## Chaperonin GroEL (MGAL_10B065034) in Mytilus galloprovincialis [A0A8B6GSX9]

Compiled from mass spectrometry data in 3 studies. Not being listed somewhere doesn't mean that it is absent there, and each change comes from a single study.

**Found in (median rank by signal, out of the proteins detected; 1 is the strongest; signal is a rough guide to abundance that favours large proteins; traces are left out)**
* oocytes [#33 of 2700 (1 study)]
* gill [#240 of 3600 (1 study)]
* hemocytes [#180 of 1100 (1 study)]